**Danio rerio mmrn2a – Multimerin 2a**

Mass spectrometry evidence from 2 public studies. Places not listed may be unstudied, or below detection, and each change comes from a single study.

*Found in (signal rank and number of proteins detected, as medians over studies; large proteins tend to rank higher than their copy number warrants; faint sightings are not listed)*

- ventricle; no. 940 of 5000 (1 study)
- atrium; no. 1100 of 5300 (1 study)

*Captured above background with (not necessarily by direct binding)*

- ventricles of adult zebrafish hearts; fully decellularized vs native whole ventricles: quantified only in fully decellularized (n=3)
- ventricles of adult zebrafish hearts; half-decellularized vs native whole ventricles: quantified only in half decellularized (n=3)